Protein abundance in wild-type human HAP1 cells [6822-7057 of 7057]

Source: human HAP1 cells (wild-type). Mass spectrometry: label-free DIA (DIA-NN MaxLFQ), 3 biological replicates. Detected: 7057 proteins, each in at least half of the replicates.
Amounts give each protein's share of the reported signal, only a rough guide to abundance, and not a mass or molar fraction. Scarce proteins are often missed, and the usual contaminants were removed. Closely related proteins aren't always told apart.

6822. WNT5A/WNT5B, Protein Wnt-5a [P41221]  3.4 ppm
6823. UBE2G1, Ubiquitin-conjugating enzyme E2 G1 [P62253]  3.4 ppm
6824. EN2, Homeobox protein engrailed-2 [P19622]  3.4 ppm
6825. FANCG, Fanconi anemia group G protein [O15287]  3.3 ppm
6826. RYBP, RING1 and YY1-binding protein [Q8N488]  3.3 ppm
6827. ZNF195, Zinc finger protein 195 [O14628]  3.3 ppm
6828. KLHL21, Kelch-like protein 21 [Q9UJP4]  3.3 ppm
6829. RFX5, DNA-binding protein RFX5 [P48382]  3.3 ppm
6830. CDO1, Cysteine dioxygenase type 1 [Q16878]  3.3 ppm
6831. USP54, Ubiquitin carboxyl-terminal hydrolase 54 [Q70EL1]  3.3 ppm
6832. CCDC14, Coiled-coil domain-containing protein 14 [Q49A88]  3.3 ppm
6833. CFAP97, Cilia- and flagella-associated protein 97 [Q9P2B7]  3.3 ppm
6834. EXO1, Exonuclease 1 [Q9UQ84]  3.3 ppm
6835. CEP83, Centrosomal protein of 83 kDa [Q9Y592]  3.3 ppm
6836. POMT1, Protein O-mannosyl-transferase 1 [Q9Y6A1]  3.3 ppm
6837. ATP1B2, Sodium/potassium-transporting ATPase subunit beta-2 [P14415]  3.3 ppm
6838. SLC9A7, Sodium/hydrogen exchanger 7 [Q96T83]  3.3 ppm
6839. EMB, Embigin [Q6PCB8]  3.3 ppm
6840. DTX4, E3 ubiquitin-protein ligase DTX4 [Q9Y2E6]  3.3 ppm
6841. PIGA, Phosphatidylinositol N-acetylglucosaminyltransferase subunit A [P37287]  3.2 ppm
6842. PARP12, Protein mono-ADP-ribosyltransferase PARP12 [Q9H0J9]  3.2 ppm
6843. UBE3D, E3 ubiquitin-protein ligase E3D [Q7Z6J8]  3.2 ppm
6844. KLHL15, Kelch-like protein 15 [Q96M94]  3.2 ppm
6845. AMMECR1, Nuclear protein AMMECR1 [Q9Y4X0]  3.2 ppm
6846. VAMP4, Vesicle-associated membrane protein 4 [O75379]  3.2 ppm
6847. PPP2R3C, Serine/threonine-protein phosphatase 2A regulatory subunit B'' subunit gamma [Q969Q6]  3.2 ppm
6848. CYB5R4, Cytochrome b5 reductase 4 [Q7L1T6]  3.2 ppm
6849. TPGS1, Tubulin polyglutamylase complex subunit 1 [Q6ZTW0]  3.2 ppm
6850. AMMECR1L/AMMECR1, AMMECR1-like protein [Q6DCA0]  3.2 ppm
6851. KIF3C, Kinesin-like protein KIF3C [O14782]  3.2 ppm
6852. MAP2K6, Dual specificity mitogen-activated protein kinase kinase 6 [P52564]  3.1 ppm
6853. RNF41, E3 ubiquitin-protein ligase NRDP1 [Q9H4P4]  3.1 ppm
6854. DBF4, Protein DBF4 homolog A [Q9UBU7]  3.1 ppm
6855. RNF170, E3 ubiquitin-protein ligase RNF170 [Q96K19]  3.1 ppm
6856. DPP10, Inactive dipeptidyl peptidase 10 [Q8N608]  3.1 ppm
6857. ARL14EP, ARL14 effector protein [Q8N8R7]  3.1 ppm
6858. ZNF45, Zinc finger protein 45 [Q02386]  3.1 ppm
6859. MAST4, Microtubule-associated serine/threonine-protein kinase 4 [O15021]  3.1 ppm
6860. NKIRAS1, NF-kappa-B inhibitor-interacting Ras-like protein 1 [Q9NYS0]  3.1 ppm
6861. FAM98C, Protein FAM98C [Q17RN3]  3.1 ppm
6862. CAMK4, Calcium/calmodulin-dependent protein kinase type IV [Q16566]  3.1 ppm
6863. SSH3, Protein phosphatase Slingshot homolog 3 [Q8TE77]  3 ppm
6864. SLC2A4, Solute carrier family 2, facilitated glucose transporter member 4 [P14672]  3 ppm
6865. VEZF1, Vascular endothelial zinc finger 1 [Q14119]  3 ppm
6866. PCDHB13, Protocadherin beta-13 [Q9Y5F0]  3 ppm
6867. TRIML2, Probable E3 ubiquitin-protein ligase TRIML2 [Q8N7C3]  3 ppm
6868. CASTOR2, Cytosolic arginine sensor for mTORC1 subunit 2 [A6NHX0]  3 ppm
6869. PRICKLE3, Prickle planar cell polarity protein 3 [O43900]  3 ppm
6870. FER, Tyrosine-protein kinase Fer [P16591]  3 ppm
6871. ZNF639, Zinc finger protein 639 [Q9UID6]  3 ppm
6872. THBS2, Thrombospondin-2 [P35442]  3 ppm
6873. DGCR2, Integral membrane protein DGCR2/IDD [P98153]  3 ppm
6874. LZTR1, Leucine-zipper-like transcriptional regulator 1 [Q8N653]  3 ppm
6875. SLC2A3/SLC2A14, Solute carrier family 2, facilitated glucose transporter member 3 [P11169]  3 ppm
6876. CLCN2, Chloride channel protein 2 [P51788]  3 ppm
6877. SPIN2A/SPIN2B, Spindlin-2A [Q99865]  2.9 ppm
6878. SENP5, Sentrin-specific protease 5 [Q96HI0]  2.9 ppm
6879. COX10, Protoheme IX farnesyltransferase, mitochondrial [Q12887]  2.9 ppm
6880. HMGXB4, HMG domain-containing protein 4 [Q9UGU5]  2.9 ppm
6881. WNK3, Serine/threonine-protein kinase WNK3 [Q9BYP7]  2.9 ppm
6882. SCLT1, Sodium channel and clathrin linker 1 [Q96NL6]  2.9 ppm
6883. SGK3, Serine/threonine-protein kinase Sgk3 [Q96BR1]  2.9 ppm
6884. RASSF2, Ras association domain-containing protein 2 [P50749]  2.9 ppm
6885. CEP57, Centrosomal protein of 57 kDa [Q86XR8]  2.9 ppm
6886. NFATC3, Nuclear factor of activated T-cells, cytoplasmic 3 [Q12968]  2.9 ppm
6887. RNF126, E3 ubiquitin-protein ligase RNF126 [Q9BV68]  2.9 ppm
6888. OPTN, Optineurin [Q96CV9]  2.9 ppm
6889. PYURF, Protein preY, mitochondrial [Q96I23]  2.9 ppm
6890. DCAF15, DDB1- and CUL4-associated factor 15 [Q66K64]  2.9 ppm
6891. HUS1, Checkpoint protein HUS1 [O60921]  2.9 ppm
6892. GARRE1, Granule associated Rac and RHOG effector protein 1 [O15063]  2.9 ppm
6893. CBARP, Voltage-dependent calcium channel beta subunit-associated regulatory protein [Q8N350]  2.8 ppm
6894. MINK1, Misshapen-like kinase 1 [Q8N4C8]  2.8 ppm
6895. FBXO45, F-box/SPRY domain-containing protein 1 [P0C2W1]  2.8 ppm
6896. TSPYL2, Testis-specific Y-encoded-like protein 2 [Q9H2G4]  2.8 ppm
6897. SGO1, Shugoshin 1 [Q5FBB7]  2.8 ppm
6898. NEK4, Serine/threonine-protein kinase Nek4 [P51957]  2.8 ppm
6899. WDR59, GATOR2 complex protein WDR59 [Q6PJI9]  2.8 ppm
6900. SNAPC4, snRNA-activating protein complex subunit 4 [Q5SXM2]  2.8 ppm
6901. MON1A, Vacuolar fusion protein MON1 homolog A [Q86VX9]  2.8 ppm
6902. ADGRV1, Adhesion G-protein coupled receptor V1 [Q8WXG9]  2.8 ppm
6903. C9orf72, Guanine nucleotide exchange factor C9orf72 [Q96LT7]  2.8 ppm
6904. MTMR9, Myotubularin-related protein 9 [Q96QG7]  2.8 ppm
6905. SLC43A2, Large neutral amino acids transporter small subunit 4 [Q8N370]  2.8 ppm
6906. NSL1, Kinetochore-associated protein NSL1 homolog [Q96IY1]  2.8 ppm
6907. ING1, Inhibitor of growth protein 1 [Q9UK53]  2.8 ppm
6908. ST7, Suppressor of tumorigenicity 7 protein [Q9NRC1]  2.8 ppm
6909. FRAS1, Extracellular matrix organizing protein FRAS1 [Q86XX4]  2.8 ppm
6910. MSANTD4, Myb/SANT-like DNA-binding domain-containing protein 4 [Q8NCY6]  2.7 ppm
6911. MOXD1, DBH-like monooxygenase protein 1 [Q6UVY6]  2.7 ppm
6912. EML1, Echinoderm microtubule-associated protein-like 1 [O00423]  2.7 ppm
6913. MYO1D, Unconventional myosin-Id [O94832]  2.7 ppm
6914. TNIK, TRAF2 and NCK-interacting protein kinase [Q9UKE5]  2.7 ppm
6915. MBOAT2, Membrane-bound glycerophospholipid O-acyltransferase 2 [Q6ZWT7]  2.7 ppm
6916. TSC1, Hamartin [Q92574]  2.7 ppm
6917. POMT2, Protein O-mannosyl-transferase 2 [Q9UKY4]  2.7 ppm
6918. CNTNAP3, Contactin-associated protein-like 3 [Q9BZ76]  2.7 ppm
6919. SNX29, Sorting nexin-29 [Q8TEQ0]  2.7 ppm
6920. IPPK, Inositol-pentakisphosphate 2-kinase [Q9H8X2]  2.7 ppm
6921. ST8SIA2, Alpha-2,8-sialyltransferase 8B [Q92186]  2.7 ppm
6922. SIK3, Serine/threonine-protein kinase SIK3 [Q9Y2K2]  2.7 ppm
6923. SLC49A4, Solute carrier family 49 member 4 [Q96SL1]  2.7 ppm
6924. ASL, Argininosuccinate lyase [P04424]  2.6 ppm
6925. FOXP4, Forkhead box protein P4 [Q8IVH2]  2.6 ppm
6926. RAD9A, Cell cycle checkpoint control protein RAD9A [Q99638]  2.6 ppm
6927. SHROOM1, Protein Shroom1 [Q2M3G4]  2.6 ppm
6928. RWDD1, RWD domain-containing protein 1 [Q9H446]  2.6 ppm
6929. FCHSD2, F-BAR and double SH3 domains protein 2 [O94868]  2.6 ppm
6930. PRAMEF18, PRAME family member 18 [Q5VWM3]  2.6 ppm
6931. CEP152, Centrosomal protein of 152 kDa [O94986]  2.6 ppm
6932. ZNF770, Zinc finger protein 770 [Q6IQ21]  2.6 ppm
6933. AMER1, APC membrane recruitment protein 1 [Q5JTC6]  2.6 ppm
6934. POC1A, POC1 centriolar protein homolog A [Q8NBT0]  2.6 ppm
6935. OTUD3, OTU domain-containing protein 3 [Q5T2D3]  2.5 ppm
6936. DPY30, Protein dpy-30 homolog [Q9C005]  2.5 ppm
6937. MEF2D, Myocyte-specific enhancer factor 2D [Q14814]  2.5 ppm
6938. CENPA, Histone H3-like centromeric protein A [P49450]  2.5 ppm
6939. ITPKB, Inositol-trisphosphate 3-kinase B [P27987]  2.5 ppm
6940. TCEA2, Transcription elongation factor A protein 2 [Q15560]  2.5 ppm
6941. TNIP1, TNFAIP3-interacting protein 1 [Q15025]  2.5 ppm
6942. LTBP4, Latent-transforming growth factor beta-binding protein 4 [Q8N2S1]  2.5 ppm
6943. C15orf61, Uncharacterized protein C15orf61 [A6NNL5]  2.5 ppm
6944. E2F5, Transcription factor E2F5 [Q15329]  2.5 ppm
6945. SMCR8, Guanine nucleotide exchange protein SMCR8 [Q8TEV9]  2.5 ppm
6946. PNPLA2, Patatin-like phospholipase domain-containing protein 2 [Q96AD5]  2.5 ppm
6947. OFD1, Centriole and centriolar satellite protein OFD1 [O75665]  2.5 ppm
6948. SFMBT1, Scm-like with four MBT domains protein 1 [Q9UHJ3]  2.4 ppm
6949. ZNF696, Zinc finger protein 696 [Q9H7X3]  2.4 ppm
6950. ZNF3, Zinc finger protein 3 [P17036]  2.4 ppm
6951. GPATCH2, G patch domain-containing protein 2 [Q9NW75]  2.4 ppm
6952. RLIG1, RNA ligase 1 [Q8N999]  2.3 ppm
6953. WIPI2, WD repeat domain phosphoinositide-interacting protein 2 [Q9Y4P8]  2.3 ppm
6954. CRADD, Death domain-containing protein CRADD [P78560]  2.3 ppm
6955. MFHAS1, Malignant fibrous histiocytoma-amplified sequence 1 [Q9Y4C4]  2.3 ppm
6956. PITPNM1, Membrane-associated phosphatidylinositol transfer protein 1 [O00562]  2.3 ppm
6957. ZNF8, Zinc finger protein 8 [P17098]  2.3 ppm
6958. GRAMD1B, Protein Aster-B [Q3KR37]  2.3 ppm
6959. ASAP1, Arf-GAP with SH3 domain, ANK repeat and PH domain-containing protein 1 [Q9ULH1]  2.3 ppm
6960. CACNB3/CACNB2, Voltage-dependent L-type calcium channel subunit beta-3 [P54284]  2.3 ppm
6961. HS6ST2, Heparan-sulfate 6-O-sulfotransferase 2 [Q96MM7]  2.3 ppm
6962. ARHGAP8, Rho GTPase-activating protein 8 [P85298]  2.3 ppm
6963. SSH1, Protein phosphatase Slingshot homolog 1 [Q8WYL5]  2.3 ppm
6964. SHB, SH2 domain-containing adapter protein B [Q15464]  2.3 ppm
6965. NFKBIA, NF-kappa-B inhibitor alpha [P25963]  2.3 ppm
6966. PKNOX1, Homeobox protein PKNOX1 [P55347]  2.3 ppm
6967. MTSS2, Protein MTSS 2 [Q765P7]  2.3 ppm
6968. MBTD1, MBT domain-containing protein 1 [Q05BQ5]  2.2 ppm
6969. SDSL, Serine dehydratase-like [Q96GA7]  2.2 ppm
6970. HEXIM2, Protein HEXIM2 [Q96MH2]  2.2 ppm
6971. CDH23, Cadherin-23 [Q9H251]  2.2 ppm
6972. EXPH5, Exophilin-5 [Q8NEV8]  2.2 ppm
6973. GPANK1, G patch domain and ankyrin repeat-containing protein 1 [O95872]  2.2 ppm
6974. SIVA1, Apoptosis regulatory protein Siva [O15304]  2.2 ppm
6975. MOB3B, MOB kinase activator 3B [Q86TA1]  2.2 ppm
6976. GGPS1, Geranylgeranyl pyrophosphate synthase [O95749]  2.2 ppm
6977. VPS37A, Vacuolar protein sorting-associated protein 37A [Q8NEZ2]  2.2 ppm
6978. PLEKHG4, Puratrophin-1 [Q58EX7]  2.1 ppm
6979. CDT1, DNA replication factor Cdt1 [Q9H211]  2.1 ppm
6980. TUBGCP6, Gamma-tubulin complex component 6 [Q96RT7]  2.1 ppm
6981. ARHGAP45, Rho GTPase-activating protein 45 [Q92619]  2.1 ppm
6982. KDELR2, ER lumen protein-retaining receptor 2 [P33947]  2.1 ppm
6983. PRKCA, Protein kinase C alpha type [P17252]  2.1 ppm
6984. ERICH1, Glutamate-rich protein 1 [Q86X53]  2.1 ppm
6985. LIN37, Protein lin-37 homolog [Q96GY3]  2.1 ppm
6986. VPS13B, Intermembrane lipid transfer protein VPS13B [Q7Z7G8]  2 ppm
6987. FUNDC1, FUN14 domain-containing protein 1 [Q8IVP5]  2 ppm
6988. SREK1IP1, Protein SREK1IP1 [Q8N9Q2]  2 ppm
6989. XYLB, Xylulose kinase [O75191]  2 ppm
6990. CARD19, Caspase recruitment domain-containing protein 19 [Q96LW7]  2 ppm
6991. CHMP4C/CHMP4B, Charged multivesicular body protein 4c [Q96CF2]  2 ppm
6992. SHARPIN, Sharpin [Q9H0F6]  2 ppm
6993. TYMP, Thymidine phosphorylase [P19971]  1.9 ppm
6994. CHTF8, Chromosome transmission fidelity protein 8 homolog [P0CG13]  1.9 ppm
6995. CCNF, Cyclin-F [P41002]  1.9 ppm
6996. PTEN, Phosphatidylinositol 3,4,5-trisphosphate 3-phosphatase and dual-specificity protein phosphatase PTEN [P60484]  1.9 ppm
6997. TRIM54, Tripartite motif-containing protein 54 [Q9BYV2]  1.9 ppm
6998. CNTROB, Centrobin [Q8N137]  1.9 ppm
6999. MBD4, Methyl-CpG-binding domain protein 4 [O95243]  1.9 ppm
7000. ZEB1, Zinc finger E-box-binding homeobox 1 [P37275]  1.9 ppm
7001. TMEM62, Transmembrane protein 62 [Q0P6H9]  1.8 ppm
7002. IGFBPL1, Insulin-like growth factor-binding protein-like 1 [Q8WX77]  1.8 ppm
7003. FASTK, Fas-activated serine/threonine kinase [Q14296]  1.8 ppm
7004. ZNF114, Zinc finger protein 114 [Q8NC26]  1.7 ppm
7005. PPP1R12B, Protein phosphatase 1 regulatory subunit 12B [O60237]  1.7 ppm
7006. SNAPC3, snRNA-activating protein complex subunit 3 [Q92966]  1.7 ppm
7007. ZBTB43, Zinc finger and BTB domain-containing protein 43 [O43298]  1.7 ppm
7008. CIR1, Corepressor interacting with RBPJ 1 [Q86X95]  1.7 ppm
7009. MED31, Mediator of RNA polymerase II transcription subunit 31 [Q9Y3C7]  1.7 ppm
7010. RWDD2B, RWD domain-containing protein 2B [P57060]  1.7 ppm
7011. CFAP410, Cilia- and flagella-associated protein 410 [O43822]  1.7 ppm
7012. C1orf50, Uncharacterized protein C1orf50 [Q9BV19]  1.6 ppm
7013. PIK3R1, Phosphatidylinositol 3-kinase regulatory subunit alpha [P27986]  1.6 ppm
7014. HMX3, Homeobox protein HMX3 [A6NHT5]  1.6 ppm
7015. CHD6, Chromodomain-helicase-DNA-binding protein 6 [Q8TD26]  1.6 ppm
7016. ZNF316, Zinc finger protein 316 [A6NFI3]  1.6 ppm
7017. RALGAPA2, Ral GTPase-activating protein subunit alpha-2 [Q2PPJ7]  1.6 ppm
7018. GLRX2, Glutaredoxin-2, mitochondrial [Q9NS18]  1.6 ppm
7019. PELI2, E3 ubiquitin-protein ligase pellino homolog 2 [Q9HAT8]  1.5 ppm
7020. AMOTL2, Angiomotin-like protein 2 [Q9Y2J4]  1.5 ppm
7021. PMM1, Phosphomannomutase 1 [Q92871]  1.5 ppm
7022. BLTP3B, Bridge-like lipid transfer protein family member 3B [A0JNW5]  1.5 ppm
7023. TBC1D30, TBC1 domain family member 30 [Q9Y2I9]  1.4 ppm
7024. SECISBP2, Selenocysteine insertion sequence-binding protein 2 [Q96T21]  1.4 ppm
7025. RUNDC1, RUN domain-containing protein 1 [Q96C34]  1.4 ppm
7026. CTTNBP2, Cortactin-binding protein 2 [Q8WZ74]  1.4 ppm
7027. PARD6A, Partitioning defective 6 homolog alpha [Q9NPB6]  1.3 ppm
7028. WDTC1, WD and tetratricopeptide repeats protein 1 [Q8N5D0]  1.3 ppm
7029. UPF3A, Regulator of nonsense transcripts 3A [Q9H1J1]  1.3 ppm
7030. SRR, Serine racemase [Q9GZT4]  1.3 ppm
7031. UCK1, Uridine-cytidine kinase 1 [Q9HA47]  1.3 ppm
7032. SLC2A8, Solute carrier family 2, facilitated glucose transporter member 8 [Q9NY64]  1.3 ppm
7033. FHIP1B, FHF complex subunit HOOK-interacting protein 1B [Q8N612]  1.2 ppm
7034. FHIP2B, FHF complex subunit HOOK-interacting protein 2B [Q86V87]  1.2 ppm
7035. ZKSCAN4, Zinc finger protein with KRAB and SCAN domains 4 [Q969J2]  1.2 ppm
7036. KDM4D, Lysine-specific demethylase 4D [Q6B0I6]  1.2 ppm
7037. NACA4P, Putative nascent polypeptide-associated complex subunit alpha-like protein [Q9BZK3]  1.2 ppm
7038. KSR1, Kinase suppressor of Ras 1 [Q8IVT5]  1.2 ppm
7039. ZC2HC1A, Zinc finger C2HC domain-containing protein 1A [Q96GY0]  1.2 ppm
7040. PTS, 6-pyruvoyl tetrahydrobiopterin synthase [Q03393]  1.2 ppm
7041. FBXO6, F-box only protein 6 [Q9NRD1]  1.2 ppm
7042. DCUN1D4, DCN1-like protein 4 [Q92564]  1.1 ppm
7043. BRF2, Transcription factor IIIB 50 kDa subunit [Q9HAW0]  1.1 ppm
7044. DOLK, Dolichol kinase [Q9UPQ8]  1.1 ppm
7045. BACH1, Transcription regulator protein BACH1 [O14867]  1.1 ppm
7046. USP25, Ubiquitin carboxyl-terminal hydrolase 25 [Q9UHP3]  1.1 ppm
7047. KREMEN2, Kremen protein 2 [Q8NCW0]  1.1 ppm
7048. SLC39A1, Zinc transporter ZIP1 [Q9NY26]  1.1 ppm
7049. RAD54L, DNA repair and recombination protein RAD54-like [Q92698]  1.1 ppm
7050. TBC1D25, TBC1 domain family member 25 [Q3MII6]  1 ppm
7051. AFTPH, Aftiphilin [Q6ULP2]  1 ppm
7052. NBEAL2, Neurobeachin-like protein 2 [Q6ZNJ1]  0.96 ppm
7053. POLB, DNA polymerase beta [P06746]  0.94 ppm
7054. TCEAL5/TCEAL6/TCEAL3, Transcription elongation factor A protein-like 5 [Q5H9L2]  0.93 ppm
7055. RAD17, Cell cycle checkpoint protein RAD17 [O75943]  0.85 ppm
7056. CAMKMT, Calmodulin-lysine N-methyltransferase [Q7Z624]  0.83 ppm
7057. ARHGEF6, Rho guanine nucleotide exchange factor 6 [Q15052]  0.67 ppm